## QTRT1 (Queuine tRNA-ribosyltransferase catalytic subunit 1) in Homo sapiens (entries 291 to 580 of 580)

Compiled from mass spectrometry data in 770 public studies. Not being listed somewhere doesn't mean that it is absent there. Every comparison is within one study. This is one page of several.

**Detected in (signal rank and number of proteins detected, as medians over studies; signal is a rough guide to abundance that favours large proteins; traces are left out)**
regulatory T cells — #2200 of 3100 (1 study)
NCI-H838 cells — #2200 of 3100 (1 study)
SNU-387 cells — #3100 of 6300 (2 studies, 3000 to 3100)
mammary epithelial and breast cancer cell lines — #2500 of 4300 (1 study)
SW48 cells — #2300 of 3400 (1 study)
Kasumi-1 cells — #2600 of 4500 (3 studies, 1800 to 3100)
ChiPS4 cells — #2400 of 3900 (1 study)
dentate gyrus — #2700 of 4900 (1 study)
CCRF-CEM cells — #2400 of 3600 (1 study)
AML blasts — #3000 of 5800 (2 studies, 2500 to 3400)
SNU-423 cells — #3200 of 6600 (1 study)
glioma stem cells — #3600 of 8500 (2 studies, 2800 to 4400)
activated CD4+ T cells — #2300 of 3400 (1 study)
PEER cells — #2300 of 3400 (1 study)
HEK293T cells (Homo sapiens with Severe acute respiratory syndrome coronavirus 2) — #2900 of 5200 (1 study)
iPSC-derived midbrain dopaminergic neurons — #3200 of 6800 (2 studies, 2700 to 3800)
ovarian clear cell carcinoma cells — #3100 of 6100 (1 study)
LS1034 cells — #3500 of 7900 (1 study)
embryonic stem cells — #3400 of 7200 (5 studies, 1500 to 4900)
monocyte-derived mature dendritic cells — #2500 of 3900 (1 study)
mesenchymal stem cells — #3400 of 7500 (1 study)
epidermis of skin equivalent — #2400 of 3700 (1 study)
iPSC-derived neuronal cells — #3500 of 7600 (1 study)
CD8+ CAR-T cells — #3200 of 6400 (1 study)
OV231 cells — #3400 of 7200 (1 study)
colon cancer cells — #3100 of 6100 (1 study)
NALM-6 cells — #3600 of 8100 (1 study)
hESC-derived organoids — #3400 of 7200 (1 study)
bone marrow mesenchymal stem cells — #3400 of 7100 (1 study)
heart left ventricle — #3300 of 6800 (2 studies, 3200 to 3400)
NCI-H292 cells — #3100 of 6000 (1 study)
iPSC-derived retinal pigment epithelium — #3500 of 7600 (1 study)
colon mucosa — #2700 of 4600 (2 studies, 2400 to 3100)
hTERT RPE-1 cells — #3600 of 7800 (2 studies, 3500 to 3700)
myocardium — #3100 of 6000 (1 study)
liver — #2900 of 5200 (10 studies, middle half 2900 to 3300)
HK-2 cells — #2800 of 4600 (2 studies, 2500 to 3000)
Capan-2 cells — #2800 of 4900 (1 study)
skin-derived mast cells — #2600 of 4100 (1 study)
OCI-AML5 cells — #3100 of 5900 (1 study)
peripheral blood mononuclear cells — #3000 of 5500 (2 studies, 2200 to 3800)
SU.86.86 cells — #3600 of 7900 (1 study)
left ventricle — #3200 of 6200 (3 studies, 2500 to 3600)
THP-1 macrophages — #3000 of 5500 (5 studies, 2600 to 4600)
fibroblasts — #3400 of 7000 (4 studies, 2900 to 4600)
double-positive cells — #3100 of 5800 (1 study)
VCaP cells — #3300 of 6300 (2 studies, 2900 to 3600)
lentoid bodies — #3900 of 8700 (1 study)
osteosarcoma cells — #3500 of 7100 (1 study)
aortic smooth muscle cells — #3000 of 5300 (1 study)
GSC456 glioblastoma stem cells — #3500 of 7000 (1 study)
brain microvascular endothelial cells — #2900 of 4900 (5 studies, 2500 to 4000)
KG-1a cells — #3200 of 6000 (1 study)
cholangiocytes — #3600 of 7500 (1 study)
HBEC3-KT cells — #2800 of 4600 (1 study)
cultured breast cell line — #3500 of 6900 (1 study)
thoracic aorta — #3500 of 6800 (1 study)
brain organoids (Homo sapiens with Oropouche virus) — #3000 of 5200 (1 study)
WaGa cells (Homo sapiens with Merkel cell polyomavirus) — #2600 of 4000 (1 study)
luminal progenitor cells — #3200 of 5800 (1 study)
OVCAR-8 cells — #3300 of 6000 (3 studies, 1400 to 3400)
enteroids — #3400 of 6300 (1 study)
telencephalic organoids — #3200 of 5900 (1 study)
heart — #2800 of 4400 (2 studies, 2800 to 2900)
RS4;11 cells — #3200 of 5800 (1 study)
monocyte-derived mature dendritic cells (Homo sapiens with Human alphaherpesvirus 2) — #2600 of 3900 (1 study)
dermal fibroblasts — #3200 of 5800 (5 studies, 2300 to 3700)
memory T cells — #3200 of 5500 (1 study)
peripheral blood leukemia cells — #3200 of 5600 (3 studies, 2800 to 3500)
GAMG cells — #3700 of 7400 (1 study)
HT-1080 cells — #3500 of 6600 (4 studies, 2200 to 4000)
neurons — #3200 of 5800 (1 study)
HaCaT cells (Homo sapiens with Human alphaherpesvirus 1) — #3300 of 5800 (1 study)
K029A cells — #3500 of 6600 (1 study)
MKL-1 cells (Homo sapiens with Merkel cell polyomavirus) — #2700 of 3900 (1 study)
iPSC-derived neural cells — #3900 of 8300 (1 study)
EBC-1 cells — #3600 of 7100 (1 study)
mature monocyte-derived dendritic cells (Homo sapiens with human herpesvirus 1) — #2600 of 3800 (1 study)
kidney tubular epithelial cells — #4100 of 9200 (1 study)
mature monocyte-derived dendritic cells (Homo sapiens with human herpesvirus 2) — #2700 of 3800 (1 study)
gastric cancer cell lines — #3700 of 7500 (1 study)
HCC1937 cells — #2800 of 4100 (1 study)
A549 cells — #3600 of 7100 (18 studies, middle half 2700 to 4000)
Hep3B2.1-7 cells — #3500 of 6600 (1 study)
HMC3 cells — #3900 of 8100 (2 studies, 3800 to 4000)
BT40 cells — #3000 of 4600 (1 study)
organotypic epidermis — #3600 of 6700 (1 study)
HFFF2 cells — #3600 of 6700 (1 study)
A549 cells (Homo sapiens with Simian adenovirus Y25 with Severe acute respiratory syndrome coronavirus 2) — #3500 of 6400 (1 study)
colon — #3300 of 5600 (2 studies, 2500 to 4000)
exocrine pancreas parenchyma — #3400 of 5900 (1 study)
MDA-MB-415 cells — #2800 of 4000 (1 study)
HEL cells — #3200 of 5500 (1 study)
breast — #3600 of 6600 (2 studies, 3200 to 3900)
Huh7 xenograft tumor (Homo sapiens with Mus musculus) — #2900 of 4400 (1 study)
SD-1 cells — #3300 of 5700 (1 study)
induced neurons — #3700 of 6900 (4 studies, 2100 to 4500)
RH36 cells — #2900 of 4300 (1 study)
dermal lymphatic endothelial cells — #3000 of 4600 (1 study)
cancer-associated fibroblasts — #3600 of 6700 (2 studies, 2400 to 4900)
microglia — #3800 of 7200 (1 study)
EOL-1 cells — #3400 of 5900 (1 study)
cardiac organoids — #3200 of 5200 (2 studies, 2100 to 4400)
substantia nigra — #3200 of 5200 (1 study)
occipital artery — #2900 of 4200 (1 study)
A549 cells (Homo sapiens with Influenza A virus) — #4200 of 8600 (3 studies, 2800 to 4700)
LNCaP AI cells — #3700 of 6700 (1 study)
pancreatic tumor — #4100 of 8200 (2 studies, 3700 to 4500)
293T cells — #3900 of 7600 (1 study)
LGG275 astrocytoma cells — #3300 of 5300 (1 study)
OCI-AML2 cells — #3300 of 5200 (2 studies, 3000 to 3600)
ME-1 cells — #3500 of 5800 (1 study)
transplanted colon organoids — #3100 of 4700 (1 study)
UM-UC-3 cells — #3300 of 5200 (1 study)
intestinal epithelial cell monolayers — #3400 of 5500 (1 study)
HFFF-TERT fibroblasts (Homo sapiens with human cytomegalovirus) — #3900 of 7300 (1 study)
PL-21 cells — #3500 of 5700 (1 study)
293T cells (Homo sapiens with Severe acute respiratory syndrome coronavirus 2) — #4000 of 7600 (1 study)
THP-1 cells (Homo sapiens with Semliki Forest virus) — #3200 of 4900 (1 study)
temporal cortex — #3400 of 5300 (1 study)
colon goblet cells — #3800 of 6800 (1 study)
SIG-M5 cells — #3500 of 5800 (1 study)
HEL92.1.7 cells — #3500 of 5800 (1 study)
urinary bladder — #3200 of 4600 (1 study)
lung tumor — #3600 of 5900 (2 studies, 3100 to 4100)
BT-20 cells — #3600 of 6000 (2 studies, 2600 to 4700)
SET-2 cells — #3600 of 5900 (1 study)
Hs 578T cells — #3500 of 5600 (2 studies, 3300 to 3800)
hepatocytes — #3300 of 4800 (2 studies, 3100 to 3400)
SEM cells — #4200 of 8100 (1 study)
pleura — #3500 of 5500 (1 study)
WM239A cells — #4000 of 7200 (1 study)
T-ALL cells — #4100 of 7500 (1 study)
liver sinusoidal endothelial cells — #3900 of 6800 (1 study)
GP2d cells — #3800 of 6200 (1 study)
A549-hACE2 cells (Homo sapiens with Severe acute respiratory syndrome coronavirus 2) — #3900 of 6700 (1 study)
right atrium — #3500 of 5200 (2 studies, 3400 to 3500)
Huh7 cells (Homo sapiens with Severe acute respiratory syndrome coronavirus 2) — #4200 of 7600 (1 study)
PEO1 cells — #3800 of 6300 (1 study)
ML-2 cells — #3700 of 5800 (1 study)
naive T cells — #3500 of 5400 (1 study)
MOLT-4 cells — #3600 of 5600 (2 studies, 3200 to 4000)
A549-hACE2 cells — #4000 of 6700 (1 study)
MCF7 and T47D cells — #4200 of 7400 (1 study)
DKFZ-BT66 cells — #3700 of 5700 (1 study)
monocyte-derived macrophages — #3700 of 5900 (3 studies, 2600 to 3800)
ARPE-19 cells — #4000 of 6600 (2 studies, 3300 to 4600)
Caco-2 cells (Homo sapiens with Severe acute respiratory syndrome coronavirus 2) — #3800 of 6100 (2 studies, 3300 to 4400)
colorectal cancer organoids — #3900 of 6200 (1 study)
N/TERT-1 keratinocytes — #4100 of 6900 (1 study)
cortical organoids — #3600 of 5500 (2 studies, 3400 to 3800)
Calu-3 cells (Homo sapiens with Severe acute respiratory syndrome coronavirus 2) — #4200 of 7400 (3 studies, 2000 to 5200)
Caco-2 cells — #4200 of 7100 (2 studies, 4000 to 4300)
jejunal enterocytes — #3900 of 6200 (1 study)
prefrontal cortex — #4600 of 8500 (1 study)
HPAC cells — #3900 of 6100 (1 study)
left atrium — #3600 of 5300 (1 study)
cultured adipocytes — #3900 of 6000 (1 study)
placenta barrier model — #4200 of 7000 (1 study)
2-cell embryo — #4000 of 6100 (1 study)
stem cell-derived cerebral organoids — #3800 of 5600 (1 study)
soleus muscle — #3900 of 5800 (1 study)
kidney cortex — #4000 of 6200 (1 study)
kidney tubulointerstitium — #4200 of 6800 (1 study)
intestinal organoid monolayers (Homo sapiens with microbial community) — #4100 of 6300 (1 study)
osteoblasts — #4300 of 7100 (1 study)
bone marrow mesenchymal stromal cells — #3900 of 5800 (1 study)
A549 cells (Homo sapiens with Human adenovirus C serotype 5) — #3900 of 5600 (1 study)
MRC-5 cells (Homo sapiens with Simian adenovirus Y25 with Severe acute respiratory syndrome coronavirus 2) — #4000 of 5900 (1 study)
MRC-5 cells — #4000 of 5900 (1 study)
TIG-3 cells — #4300 of 6700 (1 study)
LM2 cells — #4500 of 7400 (1 study)
Huh7 cells (Homo sapiens with MERS coronavirus) — #4400 of 6900 (1 study)
SW1990 cells — #4500 of 7000 (1 study)
proximal tubular epithelial cells — #4300 of 6400 (1 study)
fibroblasts (Homo sapiens with Human betaherpesvirus 5) — #4400 of 6900 (1 study)
SNU-C5 cells (Homo sapiens with Escherichia coli) — #5100 of 9100 (1 study)
embryoid bodies — #4600 of 7200 (1 study)
synovial fibroblasts — #4200 of 6000 (1 study)
SNU-C5 cells — #4800 of 8000 (1 study)
THP-1 macrophages (Homo sapiens with Vaccinia virus) — #4700 of 7200 (1 study)
foreskin fibroblasts — #5200 of 9000 (1 study)
synovial membrane — #4800 of 7000 (1 study)
iPSC-derived astrocytes (Homo sapiens with JC polyomavirus) — #5100 of 7600 (1 study)
NCI-H1568 cells — #4900 of 7200 (1 study)
KBM-7 cells — #5100 of 7500 (1 study)
valve interstitial cells — #5100 of 7600 (1 study)
hippocampal graft (Homo sapiens with Mus musculus) — #5200 of 7600 (1 study)
D283 Med cells — #6200 of 9600 (1 study)
head and neck squamous cell carcinoma tumor — #6100 of 9200 (1 study)

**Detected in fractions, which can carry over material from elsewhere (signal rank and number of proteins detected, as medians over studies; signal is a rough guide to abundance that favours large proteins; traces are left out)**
PC-3 cells, extracellular vesicles — #480 of 3600 (1 study)
Jurkat cells, extracellular vesicles — #610 of 3600 (1 study)
MHCCLM3 cells, extracellular vesicles — #390 of 1500 (1 study)
LNCaP cells, extracellular vesicles — #1000 of 3800 (1 study)
MDA-MB-231 cells, membranes — #1200 of 4300 (1 study)
HEK293F cells, cytoplasm — #1600 of 5700 (1 study)

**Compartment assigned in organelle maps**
cytosol — U2OS cells, SGBS preadipocytes
mitochondrion — HEK293 cells

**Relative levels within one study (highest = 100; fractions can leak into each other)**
CAL-51 cells 100, BT-20 cells 85, HCC1419 cells 79, MCF7 cells 71, down to SUM149PT cells 54
HCC2157 cells 100, MDA-MB-468 cells 78, MDA-MB-453 cells 70, MDA-MB-231 cells 69, down to SUM185PE cells 50
HL-60 cells 100, NB4 cells 80, KG-1 cells 76, UT-7 cells 75, down to SKM-1 cells 24
A375 cells 100, SH-4 cells 50, RPMI-7951 cells 46, SK-MEL-3 cells 44, down to SK-MEL-1 cells 23
ALL-PO cells 100, MOLT-14 cells 81, 697 cells 78, SEM cells 78, down to COG-LL-402h cells 40
HLE cells 100, HepG2 cells 98, Huh7 cells 87, PH5CH hepatocytes 85, down to HuH-6 cells 27
NCI-H1975 cells 100, SK-MEL-147 cells 68, A431 cells 53, Jurkat cells 49, down to MCF7 cells 28
PANC-1 cells 100, Panc 10.05 cells 92, MIA PaCa-2 cells 67, AsPC-1 cells 56, down to SW1990 cells 27
PH5CM-LTb1 cells 100, PH5CH-LTm cells 88, HLE cells 73, HepG2 cells 71, down to Huh-6 cells 19
NCI-H1975 cells culture medium 100, NCI-H23 cells culture medium 86, NCI-H1437 cells culture medium 36
GIN28 cells membranes 100, GIN8 cells membranes 76
OVSAHO cells 100, IGROV1 cells 85, SK-OV-3 cells 63, NIH:OVCAR-3 cells 54, down to KURAMOCHI cells 47
fractions of neural stem cells: cytosol 100, whole 86, nucleus 29
MOLM-16 cells 100, NOMO-1 cells 25, K562 cells 20
fractions of MDA-MB-231 cells: small extracellular vesicles 100, motile vesicles 81, blebbisomes 44, large extracellular vesicles 21

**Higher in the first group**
human A1847 ovarian cancer cells | dBET6-resistant vs parental | 1.5× (n=4)
human A1847 ovarian cancer cells | thalidomide-degrader-resistant vs parental | 1.6× (n=4)
primary B cells isolated from human peripheral blood and cultured | EBV infection (2 days) vs uninfected | 1.4× (n=3)
human BT-549 breast cancer cells vs human MCF-10A breast epithelial cells | BT-549 triple-negative breast cancer cells vs non-tumorigenic MCF-10A cells | 1.9× (n=9)
human C3A hepatocellular carcinoma cells | 3D culture vs 2D culture | 1.5× (n=3)
primary chronic lymphocytic leukemia B cells from peripheral blood of patients, cultured ex vivo | 48 h after BCR stimulation vs before stimulation | 2.4× (n=6)
adipocytes differentiated in culture from stromal vascular fraction cells of human subcutaneous adipose tissue | rosiglitazone vs solvent control | 1.5× (n=7)
human induced pluripotent stem cells 201B7 vs human dermal fibroblasts HDF1388 in culture | iPSC 201B7 vs parental dermal fibroblasts | 2.2× (n=3)
human K029A melanoma cells | chronic BRAF-inhibitor resistant vs parental, both DMSO-treated | 1.6× (n=3)
human OE33 oesophageal adenocarcinoma cells | radioresistant OE33R vs parental radiosensitive OE33P | 1.6× (n=4)
pancreatic cells differentiated in vitro from human embryonic stem cell line HUES8 | day 59 duct-like organoids vs day 13 pancreatic progenitors | 1.4× (n=3)

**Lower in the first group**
human 143B osteosarcoma cells | ZDHHC9 knockdown vs control shRNA | 2.1× (n=3)
migrasomes purified from human 786-O renal carcinoma cells | ITM2B knockdown vs control | 2× (n=3)
human acute myeloid leukaemia cells | TGS1 knockdown vs control shRNA | 1.6× (n=3)
human FreeStyle 293-F (HEK293) suspension cells | AAV5 triple transfection (72 h) vs mock transfection | 1.8× (n=3)
mitochondria isolated from human HEK293 cells | GTPBP8 knockout vs wild type | 2.7× (n=3)
human HEK293T cells | chronic heat stress 39 °C for 1 day vs 37 °C, wild type | 1.6× (n=3)
human HEK293T cells | chronic heat stress 39 °C for 4 days vs 37 °C, wild type | 1.7× (n=3)
human HEK293T cells | chronic heat stress 39 °C for 4 days vs 37 °C, Hsp90α knockout | 1.5× (n=3)
human HEK293T cells | chronic heat stress 39 °C for 4 days vs 37 °C, Hsp90β knockout | 1.5× (n=3)
human HL-60 cells | ATRA (10 µM, 72 h) vs no ATRA, wild type | 2.8× (n=2)
human HL-60 clone 15 cells | sodium butyrate (0.5 mM, 5 days) vs undifferentiated | 1.7× (n=4)
human HL-60 clone 15 cells | sodium butyrate plus IL-5 (5 days) vs undifferentiated | 1.6× (n=4)
human HMC3 microglial cells | narciclasine (24 h) vs DMSO | 1.5× (n=3)
human imBMEP-A immortalized bone marrow erythroid progenitor cells | day 7 vs day 0 of differentiation | 5× (n=8)
induced hepatocytes differentiated from human iPSCs in culture vs human induced pluripotent stem cells | induced hepatocytes vs iPSCs, both control | quantified only in iPSC control (n=5)
human iPSC-derived cardiomyocytes | day 60 vs day 5 of maturation, cTnC D65A mutant | 2.5× (n=3)
human induced pluripotent stem cells differentiated into keratinocytes in culture | day 17 of differentiation vs day 0 | 2× (n=5)
human KOLF2.1J iPSCs differentiated into neurons in culture | day 7 of neuronal differentiation vs undifferentiated iPSCs | 1.7× (n=5)
human NGN3-inducible iPSC-derived neurons (NGN3m line) differentiated in culture | day 5 vs day 0 of doxycycline-induced NGN3 differentiation | 2.2× (n=3)
human NGN3-inducible iPSC-derived neurons (NGN3m line) differentiated in culture | day 5 vs day 3 of doxycycline-induced NGN3 differentiation | 1.5× (n=3)
human Ff-I01 iPSCs differentiated into hepatocyte-like cells in 2D culture | day 4 of differentiation vs day 0 iPSCs | 2× (n=2)
human Ff-I01 iPSCs differentiated into hepatocyte-like cells in 2D culture | day 7 of differentiation vs day 0 iPSCs | 3.9× (n=3)
human Ff-I01 iPSCs differentiated into hepatocyte-like cells in 2D culture | day 9 of differentiation vs day 0 iPSCs | 4× (n=3)
human Ff-I01 iPSCs differentiated into hepatocyte-like cells in 2D culture | day 11 of differentiation vs day 0 iPSCs | 4.7× (n=3); this study has 3 more such comparisons
human jejunal enteroids derived from adult stem cells | apical-out suspension culture vs Matrigel culture, both in differentiation medium for 6 days | 3× (n=4)
human K562 cells with SNORD127 gene inactivated | PMA vs untreated, in SNORD127-inactivated cells | 1.5× (n=3)
human K562 cells with SNORD91A gene inactivated | PMA vs untreated, in SNORD91A-inactivated cells | 1.9× (n=4)
human LUHMES cells differentiated towards neurons in culture | day 15 of differentiation vs day 0, wild type | 2.4× (n=3)
cytosolic fraction of human MB135 myoblasts with inducible PABPN1 Ala16 | doxycycline-induced expanded PABPN1 (Ala16) vs vehicle | 1.5× (n=3)
human MCF7 breast cancer cells | miR-200c knockout vs wild type, both treated with 5 µM doxorubicin for 6 h | 1.5× (n=3)
human MCF7 breast cancer cells | long-term estrogen-deprived (LTED) vs parental, both serum-starved and unstimulated | 1.7× (n=3)
human MCF7 breast cancer cells | long-term estrogen-deprived (LTED) cells in their own estrogen-free medium vs parental cells in normal medium | 1.9× (n=3)
human MCF7 breast cancer cells | long-term estrogen deprivation vs parental regular medium | 1.8× (n=3)
human MDA-MB-231 breast cancer cells | palbociclib (7 days) vs DMSO, in serum-containing medium | 2.1× (n=2)
human MDA-MB-231 breast cancer cells | palbociclib (7 days) vs DMSO, serum-free medium for the last 24 h | 1.8× (n=3)
human MO3.13 oligodendroglial cell line | PMA (96 h) vs untreated | 1.6× (n=3)
human PSN1 pancreatic cancer cells | JNJ-64619178 plus indisulam (96 h) vs DMSO | 1.8× (n=8)
human ReNcell neural stem cells differentiated into neurons | day 8 vs day 0 of neuronal induction, 2D culture | 1.5× (n=2)
human ReNcell neural stem cells differentiated into neurons | day 3 vs day 0 of neuronal induction, 3D culture | 1.4× (n=2)
human ReNcell neural stem cells differentiated into neurons | day 18 vs day 0 of neuronal induction, 3D culture | 1.3× (n=2)
human RPE1 cells arrested in G1 with palbociclib | palbociclib 6 days vs 2 days | 1.4× (n=3)
human RPE1 cells arrested in G1 with palbociclib | palbociclib alone (enlarged) vs palbociclib plus Torin1 for 6 days | 1.3× (n=3)
human RPE1 cells arrested in G1 with palbociclib | enlarged cells vs contact-inhibited cells, both in palbociclib for 6 days | 1.7× (n=3)
human SH-SY5Y neuroblastoma cells | retinoic acid (7 days) vs vehicle | quantified only in vehicle 7 d (n=3)
culture supernatant of human THP-1 cells | TNF plus cycloheximide (24 h) vs before treatment | 2.1× (n=4)
human naive pluripotent stem cells differentiated in 2D culture toward trophectoderm | 2% DMSO vs N2B27 medium without DMSO | 1.7×
human U251 glioblastoma cells under continuous temozolomide treatment | temozolomide for 6 days vs untreated | 1.7× (n=5)

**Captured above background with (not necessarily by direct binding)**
streptavidin pull-downs of cell-surface proximity-labelled human MEL562 melanoma cells | TLR7 probe vs IgG control | 6.2× (n=3)

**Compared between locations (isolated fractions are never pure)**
Homo sapiens | embryonal carcinoma cells vs foreskin fibroblasts | 2.6× higher (n=3)
Homo sapiens A549 cells | late vs early endosomes, infected without amphotericin B | 1.5× higher (n=3)
archival FFPE triple-negative breast cancer tissue, laser-microdissected cellular neighborhoods | immune-enriched vs tumor-enriched cellular neighborhood | 2× lower (n=4)
Homo sapiens CD4+ T cells | nucleus vs cytosol, resting cells | 3.4× lower (n=3)
Homo sapiens CD4+ T cells | membrane/organelle fraction vs cytosol, resting cells | 1.8× lower (n=3)
Homo sapiens | foreskin fibroblasts vs H9 embryonic stem cells | 1.5× lower (n=3)
Homo sapiens | foreskin fibroblasts vs HS980 embryonic stem cells | 1.3× lower (n=3)
Homo sapiens | HCT116 vs HCT15 cells, both with BSA vehicle | 1.6× lower (n=6)
Homo sapiens HEK293F cells | nuclear fraction vs cytoplasmic fraction | 6.5× lower (n=4)
Homo sapiens | KURAMOCHI vs OVSAHO cells | 2.1× lower (n=6)
human neural stem cells | nucleus vs whole cell input | 2.6× lower (n=4)
human neural stem cells | nucleus vs cytosol | 3.4× lower (n=4)
Homo sapiens | hSYN1::dTomato+ neurons vs SOX2::EGFP+ progenitors at day 40 | 1.5× lower (n=3)
Homo sapiens | ductal organoids vs exocrine tissue | 2.4× lower (n=2)
Homo sapiens | islets vs exocrine tissue, non-pregnant | 1.6× lower (n=6)

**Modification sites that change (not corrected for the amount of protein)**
S9 phosphorylation (Q9BXR0): human HaCaT cells | 10% serum (10 min) vs untreated | 10× higher (n=4)
S9 phosphorylation (Q9BXR0): human retinal pigment epithelial cells | USP7 inhibitor (2 h) vs untreated | 1.3× lower (n=3)
S9 phosphorylation (Q9BXR0): human retinal pigment epithelial cells | okadaic acid vs untreated | 1.4× lower (n=3)